spon-1 (SPONdin (Extracellular matrix glycoprotein) family), Caenorhabditis elegans

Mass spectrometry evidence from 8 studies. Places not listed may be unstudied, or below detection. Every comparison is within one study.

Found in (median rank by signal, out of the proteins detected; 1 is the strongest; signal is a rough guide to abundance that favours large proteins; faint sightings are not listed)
adult worm — rank 750 of 1900 (1 study)
young adult — rank 2200 of 5200 (2 studies, 2000 to 2400)
whole animal — rank 2900 of 5500 (2 studies, 2400 to 3400)

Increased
single whole adult Caenorhabditis elegans worms; adult day 10 vs adult day 1: 4.2-fold (n=10)
single whole adult Caenorhabditis elegans worms; adult day 5 vs adult day 1: 3.2-fold (n=11)
whole adult C. elegans worms; day 15 vs day 1 of adulthood, wild type: 2-fold (n=4)
whole 4-day-old adult Caenorhabditis elegans EG1285 unc-47p::GFP GABAergic reporter worms; 200 µg/mL silica nanoparticles vs water mock control: 1.6-fold (n=6)

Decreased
single whole aged Caenorhabditis elegans worms; mobility class C vs mobility class A: 3-fold (n=10)
single whole aged Caenorhabditis elegans worms; mobility class C vs mobility class B: 2.4-fold (n=10)
whole Caenorhabditis elegans worms; ufd-3 mutant vs wild type: 1.7-fold (n=3)
soluble fraction of lysate from non-synchronized hsp-17 deletion Caenorhabditis elegans heated at 37 °C; added Hsp17 vs no added chaperone: 1.7-fold (n=4)